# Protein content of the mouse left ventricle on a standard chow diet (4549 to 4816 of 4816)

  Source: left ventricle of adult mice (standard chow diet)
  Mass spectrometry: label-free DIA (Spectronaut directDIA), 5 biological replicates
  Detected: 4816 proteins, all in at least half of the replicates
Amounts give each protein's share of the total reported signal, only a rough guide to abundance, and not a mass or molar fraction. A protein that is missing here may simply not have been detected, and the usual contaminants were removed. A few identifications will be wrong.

4549. Ikbkg, NF-kappa-B essential modulator  0.91 ppm
4550. Dus3l, tRNA-dihydrouridine(47) synthase [NAD(P)(+)]-like  0.91 ppm
4551. Dgat2, Diacylglycerol O-acyltransferase 2  0.9 ppm, seen in 3 of 5
4552. Sfr1, Swi5-dependent recombination DNA repair protein 1 homolog  0.9 ppm
4553. Shroom3, Protein Shroom3  0.9 ppm
4554. Pck2, Phosphoenolpyruvate carboxykinase [GTP], mitochondrial  0.9 ppm
4555. Ppp1r21, Protein phosphatase 1 regulatory subunit 21  0.9 ppm
4556. Alcam, CD166 antigen  0.9 ppm, seen in 3 of 5
4557. Igsf1, Immunoglobulin superfamily member 1  0.9 ppm, seen in 4 of 5
4558. Znf638, Zinc finger protein 638  0.9 ppm
4559. Ankhd1, Ankyrin repeat and KH domain containing 1  0.9 ppm, seen in 4 of 5
4560. Dock1, Dedicator of cytokinesis protein 1  0.9 ppm, seen in 3 of 5
4561. Arl6, ADP-ribosylation factor-like protein 6  0.89 ppm, seen in 4 of 5
4562. Map7, Microtubule-associated protein 7  0.89 ppm
4563. Gpc6, Glypican-6  0.89 ppm, seen in 3 of 5
4564. Pih1d1, PIH1 domain-containing protein 1  0.88 ppm, seen in 4 of 5
4565. Itgam, Integrin alpha-M  0.88 ppm
4566. Rgn, Regucalcin  0.88 ppm, seen in 3 of 5
4567. Ppp1r8, Nuclear inhibitor of protein phosphatase 1  0.88 ppm, seen in 3 of 5
4568. Synrg, Synergin gamma  0.88 ppm
4569. Tdrkh, Tudor and KH domain-containing protein  0.88 ppm, seen in 3 of 5
4570. Nup107, Nuclear pore complex protein Nup107  0.87 ppm, seen in 4 of 5
4571. F13b, Coagulation factor XIII B chain  0.87 ppm, seen in 4 of 5
4572. Ncald, Neurocalcin-delta  0.87 ppm, seen in 3 of 5
4573. Clip2, CAP-Gly domain-containing linker protein 2  0.87 ppm, seen in 4 of 5
4574. Cab39l, Calcium-binding protein 39-like  0.87 ppm, seen in 4 of 5
4575. Reep3, Receptor expression-enhancing protein 3  0.87 ppm
4576. Itpr3, Inositol 1,4,5-trisphosphate-gated calcium channel ITPR3  0.87 ppm
4577. Saa2, Serum amyloid A-2 protein  0.86 ppm, seen in 3 of 5
4578. Dis3, Exosome complex exonuclease RRP44  0.86 ppm, seen in 4 of 5
4579. Kank1, KN motif and ankyrin repeat domains 1  0.86 ppm
4580. Ppp1r10, Serine/threonine-protein phosphatase 1 regulatory subunit 10  0.86 ppm
4581. Ldlrap1, Low density lipoprotein receptor adapter protein 1  0.85 ppm, seen in 3 of 5
4582. Dpyd, Dihydropyrimidine dehydrogenase [NADP(+)]  0.85 ppm, seen in 3 of 5
4583. Maea, E3 ubiquitin-protein transferase MAEA  0.85 ppm
4584. Jmjd7, Bifunctional peptidase and (3S)-lysyl hydroxylase Jmjd7  0.85 ppm, seen in 4 of 5
4585. Slc1a5, Amino acid transporter  0.85 ppm, seen in 3 of 5
4586. Cdkn2c, Cyclin-dependent kinase 4 inhibitor C  0.84 ppm, seen in 4 of 5
4587. Magi3, Membrane-associated guanylate kinase, WW and PDZ domain-containing protein 3  0.84 ppm
4588. Nub1, NEDD8 ultimate buster 1  0.84 ppm, seen in 4 of 5
4589. Tbl1xr1, F-box-like/WD repeat-containing protein TBL1XR1  0.84 ppm, seen in 4 of 5
4590. Adgre5, Adhesion G protein-coupled receptor E5  0.83 ppm, seen in 3 of 5
4591. Cux1, Protein CASP  0.83 ppm, seen in 4 of 5
4592. Srpk3, SRSF protein kinase 3  0.83 ppm
4593. Man2a1, Alpha-mannosidase 2  0.82 ppm, seen in 4 of 5
4594. Qrich1, Transcriptional regulator QRICH1  0.82 ppm, seen in 4 of 5
4595. Ankle2, Ankyrin repeat and LEM domain-containing protein 2  0.82 ppm
4596. Gnl3, Guanine nucleotide-binding protein-like 3  0.82 ppm
4597. Ces1b, Carboxylic ester hydrolase  0.82 ppm
4598. Dbn1, Drebrin  0.81 ppm, seen in 4 of 5
4599. Srr, Serine racemase  0.81 ppm
4600. Vps37a, Vacuolar protein sorting-associated protein 37A  0.81 ppm
4601. Tmem63a, Mechanosensitive cation channel TMEM63A  0.81 ppm
4602. Itga9, Integrin alpha-9  0.81 ppm
4603. Ighv1-31, Immunoglobulin heavy variable 1-31  0.81 ppm, seen in 4 of 5
4604. Polrmt, DNA-directed RNA polymerase, mitochondrial  0.81 ppm, seen in 3 of 5
4605. Clec2d, C-type lectin domain family 2 member D  0.8 ppm, seen in 4 of 5
4606. Cd44, CD44 antigen  0.8 ppm, seen in 3 of 5
4607. Aebp1, Adipocyte enhancer-binding protein 1  0.8 ppm, seen in 3 of 5
4608. Nckipsd, NCK-interacting protein with SH3 domain  0.79 ppm, seen in 4 of 5
4609. Agtpbp1, Cytosolic carboxypeptidase 1  0.79 ppm, seen in 4 of 5
4610. Tsc22d2, TSC22 domain family protein 2  0.79 ppm, seen in 4 of 5
4611. Gtpbp10, GTP-binding protein 10  0.78 ppm, seen in 3 of 5
4612. Mycbp2, E3 ubiquitin-protein ligase MYCBP2  0.78 ppm, seen in 4 of 5
4613. Arln, Sarcoplasmic/endoplasmic reticulum calcium ATPase regulator ARLN  0.78 ppm, seen in 4 of 5
4614. Irf2bp2, Interferon regulatory factor 2-binding protein 2  0.78 ppm, seen in 4 of 5
4615. Htt, Huntingtin  0.78 ppm
4616. Pik3cb, Phosphatidylinositol 4,5-bisphosphate 3-kinase catalytic subunit beta isoform  0.77 ppm
4617. Dhrs3, Short-chain dehydrogenase/reductase 3  0.77 ppm
4618. Usp25, Ubiquitin carboxyl-terminal hydrolase 25  0.77 ppm, seen in 3 of 5
4619. Wdr7, WD repeat-containing protein 7  0.77 ppm
4620. Pawr, PRKC apoptosis WT1 regulator protein  0.77 ppm
4621. Gp1ba, Platelet glycoprotein Ib alpha chain  0.76 ppm, seen in 3 of 5
4622. Sumf2, Inactive C-alpha-formylglycine-generating enzyme 2  0.76 ppm, seen in 4 of 5
4623. Ranbp6, Ran-binding protein 6  0.76 ppm, seen in 4 of 5
4624. Ntn1, Netrin-1  0.76 ppm, seen in 4 of 5
4625. Hmcn2, Hemicentin-2  0.76 ppm, seen in 3 of 5
4626. Poldip3, Polymerase delta-interacting protein 3  0.76 ppm, seen in 4 of 5
4627. Gcc2, GRIP and coiled-coil domain-containing protein 2  0.76 ppm, seen in 3 of 5
4628. Cd2bp2, CD2 antigen cytoplasmic tail-binding protein 2  0.76 ppm, seen in 4 of 5
4629. Lsp1, Lymphocyte-specific protein 1  0.75 ppm
4630. Eml4, Echinoderm microtubule-associated protein-like 4  0.75 ppm
4631. Smug1, Single-strand selective monofunctional uracil DNA glycosylase  0.75 ppm, seen in 3 of 5
4632. Dpp4, Dipeptidyl peptidase 4  0.75 ppm, seen in 3 of 5
4633. P3h1, Prolyl 3-hydroxylase 1  0.75 ppm
4634. Thbs4, Thrombospondin-4  0.74 ppm, seen in 3 of 5
4635. Cnpy4, Protein canopy homolog 4  0.74 ppm, seen in 3 of 5
4636. Fastk, Fas-activated serine/threonine kinase  0.74 ppm, seen in 3 of 5
4637. Pik3r4, Phosphoinositide 3-kinase regulatory subunit 4  0.74 ppm, seen in 3 of 5
4638. Crnkl1, Crooked neck-like protein 1  0.74 ppm
4639. Iqgap2, Ras GTPase-activating-like protein IQGAP2  0.73 ppm, seen in 4 of 5
4640. Ehbp1, EH domain-binding protein 1  0.73 ppm
4641. Otud7b, OTU domain-containing protein 7B  0.73 ppm
4642. Ylpm1, YLP motif containing 1  0.73 ppm
4643. Vps16, Vacuolar protein sorting-associated protein 16 homolog  0.73 ppm, seen in 3 of 5
4644. Plxnb1, Plexin-B1  0.72 ppm, seen in 4 of 5
4645. Prrc2b, Proline-rich coiled-coil 2B  0.71 ppm, seen in 3 of 5
4646. Arhgef11, Rho guanine nucleotide exchange factor 11  0.71 ppm
4647. Adgrl2, Adhesion G protein-coupled receptor L2  0.71 ppm, seen in 3 of 5
4648. Mprip, Myosin phosphatase Rho-interacting protein  0.71 ppm, seen in 4 of 5
4649. Saa4, Serum amyloid A-4 protein  0.71 ppm, seen in 3 of 5
4650. Gata4, Transcription factor GATA-4  0.71 ppm
4651. Kcnj5, G protein-activated inward rectifier potassium channel 4  0.71 ppm, seen in 3 of 5
4652. Tanc1, Protein TANC1  0.71 ppm
4653. Map6, Microtubule-associated protein 6  0.7 ppm, seen in 3 of 5
4654. Arfgef1, Brefeldin A-inhibited guanine nucleotide-exchange protein 1  0.7 ppm
4655. Nfkb1, Nuclear factor NF-kappa-B p105 subunit  0.7 ppm, seen in 3 of 5
4656. Ncdn, Neurochondrin  0.7 ppm, seen in 3 of 5
4657. Tom1l1, TOM1-like protein 1  0.7 ppm, seen in 3 of 5
4658. Bod1l, Biorientation of chromosomes in cell division protein 1-like 1  0.69 ppm, seen in 3 of 5
4659. Phgdh, D-3-phosphoglycerate dehydrogenase  0.69 ppm
4660. Ikbkb, Inhibitor of nuclear factor kappa-B kinase subunit beta  0.69 ppm, seen in 3 of 5
4661. Ralgapa1, Ral GTPase activating protein, alpha subunit 1  0.69 ppm, seen in 4 of 5
4662. App, Amyloid-beta precursor protein  0.69 ppm, seen in 4 of 5
4663. Slc2a3, Solute carrier family 2, facilitated glucose transporter member 3  0.69 ppm, seen in 3 of 5
4664. Washc1, WASH complex subunit 1  0.68 ppm, seen in 3 of 5
4665. Cc2d1b, Coiled-coil and C2 domain-containing protein 1B  0.68 ppm, seen in 3 of 5
4666. Dnajc10, DnaJ homolog subfamily C member 10  0.68 ppm, seen in 4 of 5
4667. Galnt1, Polypeptide N-acetylgalactosaminyltransferase 1  0.68 ppm, seen in 4 of 5
4668. Usp16, Ubiquitin carboxyl-terminal hydrolase 16  0.68 ppm
4669. Polr2e, DNA-directed RNA polymerases I, II, and III subunit RPABC1  0.68 ppm
4670. Smap, Small acidic protein  0.68 ppm
4671. Megf6, Multiple epidermal growth factor-like domains protein 6  0.67 ppm, seen in 4 of 5
4672. Arhgap5, Rho GTPase-activating protein 5  0.67 ppm, seen in 3 of 5
4673. Upf2, Regulator of nonsense transcripts 2  0.67 ppm, seen in 4 of 5
4674. Fkbp15, FK506-binding protein 15  0.65 ppm
4675. Nemf, Ribosome quality control complex subunit NEMF  0.65 ppm, seen in 3 of 5
4676. Egflam, Pikachurin  0.65 ppm, seen in 3 of 5
4677. Gba2, Non-lysosomal glucosylceramidase  0.64 ppm
4678. Agpat4, 1-acyl-sn-glycerol-3-phosphate acyltransferase delta  0.64 ppm, seen in 3 of 5
4679. Mcmbp, Mini-chromosome maintenance complex-binding protein  0.64 ppm, seen in 4 of 5
4680. Igkv6-17, Immunoglobulin kappa variable 6-17  0.64 ppm, seen in 4 of 5
4681. Golm1, Golgi membrane protein 1  0.64 ppm, seen in 4 of 5
4682. Cpeb4, Cytoplasmic polyadenylation element-binding protein 4  0.63 ppm, seen in 3 of 5
4683. Znfx1, NFX1-type zinc finger-containing protein 1  0.63 ppm
4684. Itga2, Integrin alpha-2  0.63 ppm, seen in 4 of 5
4685. Anapc2, Anaphase-promoting complex subunit 2  0.62 ppm, seen in 4 of 5
4686. Plvap, Plasmalemma vesicle associated protein  0.62 ppm, seen in 4 of 5
4687. C1qc, Complement C1q subcomponent subunit C  0.61 ppm, seen in 4 of 5
4688. Add2, Beta-adducin  0.61 ppm, seen in 3 of 5
4689. Engase, Cytosolic endo-beta-N-acetylglucosaminidase  0.61 ppm
4690. Acap2, Arf-GAP with coiled-coil, ANK repeat and PH domain-containing protein 2  0.6 ppm
4691. Slc25a32, Solute carrier family 25 member 32  0.6 ppm
4692. Filip1l, Filamin A-interacting protein 1-like  0.6 ppm, seen in 4 of 5
4693. Map3k7, Mitogen-activated protein kinase kinase kinase 7  0.6 ppm, seen in 4 of 5
4694. Mrc2, C-type mannose receptor 2  0.6 ppm, seen in 3 of 5
4695. Tmf1, TATA element modulatory factor  0.59 ppm, seen in 3 of 5
4696. Rsf1, Remodeling and spacing factor 1  0.59 ppm, seen in 4 of 5
4697. Rin3, Ras and Rab interactor 3  0.59 ppm
4698. Sulf2, Extracellular sulfatase Sulf-2  0.58 ppm, seen in 3 of 5
4699. Frmd8, FERM domain-containing protein 8  0.58 ppm
4700. Akap13, A-kinase anchor protein 13  0.58 ppm
4701. Zer1, Protein zer-1 homolog  0.58 ppm
4702. Ephb4, Ephrin type-B receptor 4  0.57 ppm, seen in 4 of 5
4703. Snap91, Clathrin coat assembly protein AP180  0.57 ppm, seen in 3 of 5
4704. Gbp3, Guanylate-binding protein 3  0.57 ppm, seen in 4 of 5
4705. Arhgap35, Rho GTPase-activating protein 35  0.56 ppm, seen in 4 of 5
4706. Znf830, Zinc finger protein 830  0.56 ppm, seen in 4 of 5
4707. Rit1, GTP-binding protein Rit1  0.56 ppm, seen in 3 of 5
4708. Sh2d3c, SH2 domain-containing protein 3C  0.56 ppm, seen in 3 of 5
4709. Col12a1, Collagen alpha-1(XII) chain  0.55 ppm, seen in 3 of 5
4710. Erlec1, Endoplasmic reticulum lectin 1  0.55 ppm, seen in 4 of 5
4711. Fen1, Flap endonuclease 1  0.55 ppm, seen in 3 of 5
4712. Parm1, Prostate androgen-regulated mucin-like protein 1 homolog  0.54 ppm, seen in 4 of 5
4713. Tcf25, Ribosome quality control complex subunit TCF25  0.54 ppm, seen in 3 of 5
4714. Tubgcp2, Gamma-tubulin complex component 2  0.53 ppm, seen in 3 of 5
4715. Bptf, Bromodomain PHD finger transcription factor  0.53 ppm, seen in 3 of 5
4716. Nxn, Nucleoredoxin  0.52 ppm
4717. Rps4l, 40S ribosomal protein S4  0.52 ppm, seen in 3 of 5
4718. Akap8, A-kinase anchor protein 8  0.51 ppm, seen in 3 of 5
4719. Terf2, Telomeric repeat-binding factor 2  0.51 ppm, seen in 4 of 5
4720. Gnai1, Guanine nucleotide-binding protein G(i) subunit alpha-1  0.51 ppm, seen in 4 of 5
4721. Ccdc85c, Coiled-coil domain-containing protein 85C  0.51 ppm
4722. St3gal6, Type 2 lactosamine alpha-2,3-sialyltransferase  0.51 ppm, seen in 3 of 5
4723. Micall1, MICAL-like protein 1  0.51 ppm, seen in 3 of 5
4724. Nosip, Nitric oxide synthase-interacting protein  0.51 ppm, seen in 3 of 5
4725. Nt5dc2, 5'-nucleotidase domain containing 2  0.5 ppm, seen in 3 of 5
4726. Sumf1, Formylglycine-generating enzyme  0.49 ppm, seen in 4 of 5
4727. Sh2d4a, SH2 domain-containing protein 4A  0.49 ppm, seen in 3 of 5
4728. Syt1, Synaptotagmin-1  0.49 ppm, seen in 3 of 5
4729. Retsat, All-trans-retinol 13,14-reductase  0.49 ppm, seen in 4 of 5
4730. Tp53bp1, TP53-binding protein 1  0.49 ppm, seen in 3 of 5
4731. Fbxo21, F-box only protein 21  0.49 ppm, seen in 4 of 5
4732. Dpysl4, Dihydropyrimidinase-related protein 4  0.49 ppm, seen in 3 of 5
4733. Xrn2, 5'-3' exoribonuclease 2  0.48 ppm, seen in 3 of 5
4734. Rapgef2, Rap guanine nucleotide exchange factor 2  0.48 ppm
4735. Kalrn, Kalirin  0.47 ppm, seen in 3 of 5
4736. Nifk, MKI67 FHA domain-interacting nucleolar phosphoprotein  0.47 ppm, seen in 3 of 5
4737. Itpr2, Inositol 1,4,5-trisphosphate-gated calcium channel ITPR2  0.47 ppm, seen in 3 of 5
4738. Ptprg, Receptor-type tyrosine-protein phosphatase gamma  0.46 ppm, seen in 4 of 5
4739. Comp, Cartilage oligomeric matrix protein  0.46 ppm, seen in 3 of 5
4740. Gtpbp6, Putative GTP-binding protein 6  0.45 ppm, seen in 4 of 5
4741. Acbd6, Acyl-CoA-binding domain-containing protein 6  0.45 ppm, seen in 4 of 5
4742. Shroom4, Protein Shroom4  0.45 ppm, seen in 4 of 5
4743. Znf598, E3 ubiquitin-protein ligase ZNF598  0.45 ppm
4744. Dyrk1a, Dual specificity tyrosine-phosphorylation-regulated kinase 1A  0.45 ppm
4745. Fgd5, FYVE, RhoGEF and PH domain-containing protein 5  0.44 ppm, seen in 3 of 5
4746. Heatr5a, HEAT repeat-containing protein 5A  0.44 ppm, seen in 4 of 5
4747. Syn1, Synapsin-1  0.44 ppm, seen in 3 of 5
4748. Rnf31, E3 ubiquitin-protein ligase RNF31  0.44 ppm, seen in 3 of 5
4749. Dpp7, Dipeptidyl peptidase 2  0.44 ppm, seen in 4 of 5
4750. Pdlim7, PDZ and LIM domain protein 7  0.43 ppm
4751. Zfyve19, Abscission/NoCut checkpoint regulator  0.43 ppm
4752. Dab2ip, Disabled homolog 2-interacting protein  0.43 ppm, seen in 3 of 5
4753. Tut7, Terminal uridylyltransferase 7  0.43 ppm, seen in 4 of 5
4754. Ctdp1, RNA polymerase II subunit A C-terminal domain phosphatase  0.43 ppm, seen in 4 of 5
4755. Cyfip2, Cytoplasmic FMR1-interacting protein 2  0.43 ppm, seen in 4 of 5
4756. Ltbp3, Latent-transforming growth factor beta-binding protein 3  0.42 ppm, seen in 3 of 5
4757. Pex13, Peroxisomal membrane protein PEX13  0.42 ppm, seen in 4 of 5
4758. Smg8, Nonsense-mediated mRNA decay factor SMG8  0.41 ppm, seen in 4 of 5
4759. Abcd4, Lysosomal cobalamin transporter ABCD4  0.41 ppm, seen in 3 of 5
4760. Hectd4, HECT domain E3 ubiquitin protein ligase 4  0.4 ppm, seen in 4 of 5
4761. Mtr, Methionine synthase  0.4 ppm, seen in 3 of 5
4762. Exosc7, Exosome complex exonuclease RRP42  0.4 ppm, seen in 4 of 5
4763. Xrn1, 5'-3' exoribonuclease 1  0.4 ppm, seen in 4 of 5
4764. Smoc2, SPARC-related modular calcium-binding protein 2  0.4 ppm, seen in 3 of 5
4765. Spats2, Spermatogenesis-associated serine-rich protein 2  0.39 ppm, seen in 3 of 5
4766. Aldh18a1, Delta-1-pyrroline-5-carboxylate synthase  0.39 ppm, seen in 3 of 5
4767. Gimap8, GTPase IMAP family member 8  0.38 ppm, seen in 4 of 5
4768. Lsg1, Large subunit GTPase 1 homolog  0.38 ppm, seen in 3 of 5
4769. Ireb2, Iron-responsive element-binding protein 2  0.38 ppm, seen in 3 of 5
4770. Ift81, Intraflagellar transport protein 81 homolog  0.38 ppm, seen in 3 of 5
4771. Bin1, Bridging integrator 1  0.37 ppm, seen in 3 of 5
4772. Crebbp, Histone lysine acetyltransferase CREBBP  0.37 ppm, seen in 3 of 5
4773. Ppfia1, Ppfia1 protein  0.37 ppm, seen in 3 of 5
4774. Cep170, Centrosomal protein of 170 kDa  0.37 ppm, seen in 3 of 5
4775. Dop1b, Protein DOP1B  0.36 ppm, seen in 3 of 5
4776. Cog2, Conserved oligomeric Golgi complex subunit 2  0.36 ppm, seen in 3 of 5
4777. Il6st, Interleukin-6 receptor subunit beta  0.36 ppm, seen in 4 of 5
4778. Eipr1, EARP and GARP complex-interacting protein 1  0.36 ppm, seen in 4 of 5
4779. Pes1, Pescadillo homolog  0.35 ppm, seen in 3 of 5
4780. Ccn1, CCN family member 1  0.35 ppm, seen in 3 of 5
4781. Naa12, N-terminal amino-acid N(alpha)-acetyltransferase NatA  0.35 ppm, seen in 4 of 5
4782. Phf11, PHD finger protein 11  0.35 ppm, seen in 3 of 5
4783. Sh3d19, SH3 domain-containing protein 19  0.34 ppm, seen in 4 of 5
4784. Pex1, Peroxisomal ATPase PEX1  0.34 ppm, seen in 4 of 5
4785. Rbm22, Pre-mRNA-splicing factor RBM22  0.34 ppm, seen in 3 of 5
4786. Zc3h11a, Zinc finger CCCH domain-containing protein 11A  0.33 ppm, seen in 3 of 5
4787. Plcb1, 1-phosphatidylinositol 4,5-bisphosphate phosphodiesterase beta-1  0.32 ppm
4788. Cdk9, Cyclin-dependent kinase 9  0.31 ppm, seen in 4 of 5
4789. C2cd2l, Phospholipid transfer protein C2CD2L  0.3 ppm, seen in 3 of 5
4790. Smad4, Mothers against decapentaplegic homolog 4  0.29 ppm, seen in 3 of 5
4791. Rbm26, RNA-binding protein 26  0.29 ppm, seen in 3 of 5
4792. Aldh3b1, Aldehyde dehydrogenase family 3 member B1  0.29 ppm, seen in 3 of 5
4793. Exd2, Exonuclease 3'-5' domain-containing protein 2  0.28 ppm, seen in 3 of 5
4794. Sec22a, Vesicle-trafficking protein SEC22a  0.28 ppm, seen in 3 of 5
4795. Eif2d, Eukaryotic translation initiation factor 2D  0.28 ppm, seen in 4 of 5
4796. Mettl3, N(6)-adenosine-methyltransferase catalytic subunit METTL3  0.27 ppm, seen in 3 of 5
4797. Plcl1, Inactive phospholipase C-like protein 1  0.27 ppm, seen in 3 of 5
4798. Pex26, Peroxisome assembly protein 26  0.27 ppm, seen in 3 of 5
4799. Septin5, Septin-5  0.27 ppm, seen in 3 of 5
4800. Os9, Protein OS-9  0.26 ppm, seen in 3 of 5
4801. Peak1, Inactive tyrosine-protein kinase PEAK1  0.25 ppm, seen in 3 of 5
4802. Rai14, Ankycorbin  0.25 ppm, seen in 3 of 5
4803. Edc3, Enhancer of mRNA-decapping protein 3  0.24 ppm, seen in 3 of 5
4804. Arsa, Arylsulfatase A  0.24 ppm, seen in 3 of 5
4805. Snx7, Sorting nexin 7  0.22 ppm, seen in 3 of 5
4806. Trmt1l, tRNA (guanine(27)-N(2))-dimethyltransferase  0.22 ppm, seen in 4 of 5
4807. Npr3, Atrial natriuretic peptide receptor 3  0.22 ppm, seen in 3 of 5
4808. Mink1, Misshapen-like kinase 1  0.22 ppm, seen in 4 of 5
4809. Pde8a, High affinity cAMP-specific and IBMX-insensitive 3',5'-cyclic phosphodiesterase 8A  0.21 ppm, seen in 3 of 5
4810. Irak1, non-specific serine/threonine protein kinase  0.21 ppm, seen in 3 of 5
4811. Pja2, E3 ubiquitin-protein ligase Praja-2  0.19 ppm, seen in 4 of 5
4812. Pde4d, 3',5'-cyclic-AMP phosphodiesterase 4D  0.17 ppm, seen in 3 of 5
4813. Ints4, Integrator complex subunit 4  0.17 ppm, seen in 3 of 5
4814. Ints5, Integrator complex subunit 5  0.16 ppm, seen in 4 of 5
4815. Tmppe, Transmembrane protein with metallophosphoesterase domain  0.15 ppm, seen in 3 of 5
4816. Ctf1, Cardiotrophin-1  0.11 ppm, seen in 3 of 5